**Probable ATP-dependent RNA helicase DDX46 (Ddx46), Mus musculus (entries 1 to 198 of 397)**

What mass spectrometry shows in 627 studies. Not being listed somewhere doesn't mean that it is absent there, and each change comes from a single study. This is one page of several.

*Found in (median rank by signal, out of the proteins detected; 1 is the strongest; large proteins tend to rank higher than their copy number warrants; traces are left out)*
- activated CD4+ T cells [#130 of 4600 (2 studies)]
- lymph node T cells [#160 of 7000 (1 study)]
- LLC cells [#150 of 5500 (1 study)]
- MH22a cells [#160 of 6300 (1 study)]
- ML-1 cells [#180 of 7000 (1 study)]
- spermatogonia [#220 of 5900 (2 studies, 120 to 330)]
- B16-F10 cells [#260 of 7400 (1 study)]
- B16 cells [#230 of 5600 (1 study)]
- N9 microglia [#250 of 6300 (1 study)]
- NSC-34 cells [#280 of 6300 (1 study)]
- embryo head [#310 of 7400 (1 study)]
- E0771 cells [#290 of 6000 (1 study)]
- spermatocytes [#320 of 7000 (1 study)]
- spinal cord stem cell cultures [#290 of 4900 (1 study)]
- naive CD4+ T cells [#260 of 3500 (4 studies, 170 to 570)]
- cortical astrocytes [#410 of 6500 (1 study)]
- induced regulatory T cells [#320 of 3800 (1 study)]
- somites [#450 of 7500 (1 study)]
- anterior presomitic mesoderm [#460 of 7500 (1 study)]
- naive CD8+ T cells [#380 of 4700 (2 studies, 250 to 520)]
- posterior presomitic mesoderm [#480 of 7400 (1 study)]
- spleen B cells [#460 of 5900 (2 studies, 420 to 490)]
- colon epithelium (Mus musculus with Citrobacter rodentium) [#480 of 6300 (1 study)]
- activated B cells [#540 of 7800 (2 studies, 520 to 560)]
- lung fibroblasts [#530 of 7100 (1 study)]
- bone marrow pro/pre-B cells [#410 of 4200 (1 study)]
- B cells [#500 of 6000 (3 studies, 250 to 550)]
- spleen T cells [#380 of 3300 (1 study)]
- blood progenitor cells [#610 of 8300 (1 study)]
- CD4+ T cells [#530 of 6100 (9 studies, middle half 400 to 830)]
- Th17 cells [#460 of 4600 (2 studies, 210 to 710)]
- liver sinusoidal endothelial cells [#560 of 6500 (1 study)]
- Th2 cells [#600 of 7200 (2 studies, 420 to 780)]
- hippocampal graft (Homo sapiens with Mus musculus) [#620 of 7600 (1 study)]
- glomerular endothelial cells [#450 of 4000 (1 study)]
- preMegE bone marrow progenitors [#480 of 4200 (1 study)]
- forebrain [#650 of 7600 (1 study)]
- skin fibroblasts [#550 of 5400 (1 study)]
- round spermatids [#600 of 6100 (2 studies, 280 to 920)]
- cytotoxic T cells [#630 of 6600 (5 studies, 580 to 800)]
- preCFU-E bone marrow progenitors [#520 of 4400 (1 study)]
- immortalized bone marrow-derived macrophages [#520 of 4400 (5 studies, 290 to 1200)]
- gastruloids [#560 of 5000 (1 study)]
- activated splenocytes [#570 of 5000 (1 study)]
- Ba/F3 cells [#560 of 4900 (3 studies, 530 to 670)]
- fibroblasts [#640 of 6400 (2 studies, 580 to 710)]
- head [#620 of 5800 (1 study)]
- CD8+ T cells [#680 of 6500 (15 studies, middle half 510 to 1100)]
- primary myoblasts [#610 of 5000 (2 studies, 420 to 790)]
- kidney medullary cells [#560 of 4200 (1 study)]
- spinal cord neural stem cells [#630 of 5400 (1 study)]
- mesangial cells [#510 of 3500 (1 study)]
- T cells [#610 of 5100 (4 studies, 160 to 980)]
- muscle satellite cells [#450 of 2700 (1 study)]
- neocortex [#660 of 5100 (1 study)]
- hematopoietic stem cells [#650 of 5100 (2 studies, 570 to 740)]
- T-cell blasts [#600 of 4100 (1 study)]
- MutuDC cells [#760 of 6400 (1 study)]
- CGR8 cells [#740 of 6000 (1 study)]
- lineage-negative bone marrow cells [#600 of 4000 (1 study)]
- blood basophils [#590 of 3700 (1 study)]
- dorsal root ganglion macrophages [#420 of 1900 (1 study)]
- colon epithelial cells [#750 of 5800 (4 studies, 430 to 1200)]
- embryonic stem cells [#700 of 4900 (26 studies, middle half 560 to 870)]
- mIMCD-3 cells [#720 of 5100 (2 studies, 580 to 850)]
- thymus [#900 of 7900 (2 studies, 720 to 1100)]
- pluripotent stem cells [#860 of 7000 (1 study)]
- CLU177 cells [#670 of 4100 (1 study)]
- colon (Mus musculus with Citrobacter rodentium) [#720 of 4700 (1 study)]
- cardiac outflow tract [#830 of 6200 (1 study)]
- lung tumor [#750 of 5000 (2 studies, 550 to 950)]
- AML cells [#810 of 5600 (1 study)]
- cortical neurons [#830 of 5800 (6 studies, 650 to 2300)]
- iKras PDAC cells [#790 of 5100 (1 study)]
- cortical projection neurons [#420 of 1400 (1 study)]
- Hoxb8-FL cells [#570 of 2600 (1 study)]
- lung adenocarcinoma cells [#830 of 5500 (1 study)]
- cortical neurons (Mus musculus with West Nile virus) [#800 of 4800 (1 study)]
- IMG microglial cells [#1000 of 7700 (2 studies, 930 to 1100)]
- natural killer cells [#810 of 4600 (2 studies, 570 to 1000)]
- neural retina [#950 of 6200 (2 studies, 760 to 1200)]
- bone marrow monocytes [#770 of 4100 (1 study)]
- neural stem cells [#770 of 4000 (3 studies, 460 to 1400)]
- tail tendon [#590 of 2300 (1 study)]
- LM3 cells [#930 of 5800 (1 study)]
- ovary [#1000 of 6900 (2 studies, 810 to 1300)]
- type II pneumocytes [#510 of 1600 (1 study)]
- blastocyst [#850 of 4400 (3 studies, 830 to 1400)]
- bone marrow inflammatory monocytes [#1100 of 6700 (1 study)]
- pre-B cells [#710 of 3000 (2 studies, 650 to 770)]
- dendritic cells [#310 of 560 (1 study)]
- marginal zone B cells [#930 of 4900 (1 study)]
- splenic marginal zone B cells [#930 of 4900 (1 study)]
- microglia [#1000 of 6000 (9 studies, middle half 920 to 1300)]
- muscle stem cells [#1000 of 5900 (2 studies, 920 to 1100)]
- ileum [#1100 of 6100 (1 study)]
- spleen [#1100 of 6600 (11 studies, middle half 910 to 1400)]
- immortalized macrophages [#820 of 3400 (2 studies, 740 to 900)]
- hematopoietic progenitor cells [#1100 of 6600 (1 study)]
- leukemia stem cells [#1100 of 6100 (2 studies, 1000 to 1200)]
- RAW264.7 cells [#990 of 4900 (5 studies, 650 to 1100)]
- cancer-associated fibroblasts [#1100 of 5500 (1 study)]
- BV-2 cells [#1100 of 6000 (5 studies, 960 to 1700)]
- kidney glomerulus [#1400 of 8800 (1 study)]
- BMA3.1A7 cells [#1100 of 5500 (1 study)]
- embryonic cerebral cortex [#1100 of 6200 (2 studies, 1100 to 1200)]
- peritoneal exudate cells [#1000 of 4700 (1 study)]
- blood myeloid cells [#1100 of 6000 (1 study)]
- C2C12 cells [#1200 of 6100 (2 studies, 650 to 1700)]
- hepatoma cells [#1400 of 8600 (1 study)]
- testis [#1100 of 5200 (9 studies, middle half 820 to 1400)]
- Hoxb8-derived macrophages [#1100 of 5100 (2 studies, 400 to 1800)]
- proximal colon [#1200 of 5900 (1 study)]
- mini-oocytes [#1200 of 6000 (1 study)]
- lung neutrophils [#970 of 4000 (2 studies, 620 to 1300)]
- lung tumor-derived cells [#660 of 1800 (1 study)]
- alveolar type 2 cells [#960 of 3700 (1 study)]
- KP-1 cells [#950 of 3600 (1 study)]
- distal colon [#1200 of 6000 (1 study)]
- spinal cord macrophages [#1400 of 8400 (1 study)]
- KPK cells [#960 of 3700 (1 study)]
- MEF cells [#1100 of 5100 (1 study)]
- retina [#980 of 3800 (14 studies, middle half 770 to 1300)]
- Y1 cells [#930 of 3400 (1 study)]
- intestinal organoids [#1100 of 4600 (3 studies, 560 to 1300)]
- small intestine epithelium [#1000 of 4200 (2 studies, 810 to 1300)]
- bone marrow neutrophils [#1000 of 4000 (3 studies, 580 to 1400)]
- inhibitory forebrain neurons [#990 of 3800 (1 study)]
- sublingual gland [#1000 of 3900 (1 study)]
- dorsal root ganglion [#1500 of 7900 (3 studies, 1000 to 2600)]
- cortical thymic epithelial cells [#920 of 2900 (1 study)]
- alveolar macrophages [#1100 of 4000 (1 study)]
- splenic CD4+ T cells [#700 of 1700 (1 study)]
- neural progenitor cells [#830 of 2400 (3 studies, 730 to 860)]
- monocytic MDSCs [#740 of 1900 (1 study)]
- gastric epithelial cells [#1100 of 4400 (1 study)]
- preosteoclasts [#1300 of 5600 (1 study)]
- Pfa1 cells [#1100 of 4100 (1 study)]
- NIH-3T3 cells [#1200 of 4900 (7 studies, 450 to 1700)]
- hepatocytes [#1400 of 6600 (3 studies, 960 to 1700)]
- cardiac endothelial cells [#810 of 2100 (1 study)]
- bone marrow-derived macrophages [#1200 of 5100 (11 studies, middle half 790 to 1600)]
- LSK hematopoietic stem and progenitor cells [#680 of 1500 (1 study)]
- thalamus [#1700 of 8800 (1 study)]
- γδT17 cells [#1400 of 6100 (1 study)]
- NCU10K cells [#1100 of 3600 (1 study)]
- peritoneal mast cells [#1200 of 4700 (1 study)]
- podocytes [#1400 of 5500 (2 studies, 600 to 2100)]
- embryo [#1300 of 5400 (2 studies, 630 to 2100)]
- submandibular gland [#1100 of 3900 (1 study)]
- pancreatic epithelial cells [#1300 of 5400 (1 study)]
- cortical GFP-negative cells [#1200 of 3900 (2 studies)]
- rod photoreceptors [#600 of 1100 (1 study)]
- mast cells [#1500 of 6600 (1 study)]
- MPC3 cells [#940 of 2500 (1 study)]
- forebrain excitatory neurons [#1300 of 4700 (1 study)]
- synovial fluid cells [#1100 of 3100 (1 study)]
- Hoxb8 progenitor cells [#1300 of 4800 (1 study)]
- Hepa 1-6 cells [#1700 of 7800 (1 study)]
- RAW264.7 cells (Mus musculus with Streptococcus suis) [#1000 of 2800 (1 study)]
- cultured hippocampal neurons [#1300 of 4400 (1 study)]
- EpH4 cells [#820 of 1800 (1 study)]
- embryonic fibroblasts [#1400 of 4800 (26 studies, middle half 910 to 1700)]
- diaphragm [#1500 of 6100 (1 study)]
- bone marrow [#1300 of 4400 (4 studies, 1200 to 2200)]
- jejunum [#1500 of 5400 (3 studies, 850 to 2600)]
- osteoclasts [#1200 of 3400 (1 study)]
- liver endothelial cells [#1300 of 4100 (1 study)]
- reprogrammed hepatocytes [#1200 of 3800 (1 study)]
- mammary tumor cells [#1100 of 2800 (2 studies, 670 to 1400)]
- small cell lung cancer cells [#1500 of 5700 (1 study)]
- intestine [#1800 of 7600 (3 studies, 680 to 2400)]
- pancreatic cancer organoids [#1500 of 5100 (1 study)]
- J774A.1 cells [#1600 of 5900 (1 study)]
- Neuro-2a cells [#1700 of 6900 (3 studies, 550 to 2100)]
- neuroblastoma tumor [#1900 of 8200 (2 studies, 1600 to 2100)]
- cerebral microvessels [#1000 of 2300 (1 study)]
- Paneth cells [#1400 of 4600 (1 study)]
- peritoneal macrophages [#1700 of 6800 (1 study)]
- bEnd.3 cells [#1600 of 5300 (2 studies, 1100 to 2000)]
- dentate gyrus granule cell layer [#1300 of 3700 (1 study)]
- paw skin [#1800 of 6900 (2 studies, 1700 to 1900)]
- macrophages [#1600 of 5500 (2 studies, 1400 to 1800)]
- Paneth cells (Mus musculus with Salmonella enterica) [#1500 of 4600 (1 study)]
- RIL-175 cells [#950 of 1900 (1 study)]
- femur [#1700 of 6200 (1 study)]
- CT26 cells [#1000 of 2100 (1 study)]
- prefrontal cortex [#1600 of 5600 (4 studies, 1200 to 2600)]
- large intestine [#1900 of 7300 (1 study)]
- glomerulus [#1600 of 5100 (4 studies, 1300 to 1900)]
- stomach [#1900 of 7700 (3 studies, 1800 to 2300)]
- cerebral cortex [#1800 of 6700 (8 studies, middle half 1000 to 2900)]
- AML12 cells [#1400 of 4100 (3 studies, 720 to 1700)]
- 8-cell embryo [#1400 of 3900 (2 studies, 1100 to 1600)]
- lung [#1700 of 6000 (16 studies, middle half 1400 to 2000)]
- skin [#1600 of 5400 (2 studies)]
- pelvis [#1700 of 6100 (1 study)]
- late 2-cell embryo [#1600 of 5200 (2 studies, 1400 to 1800)]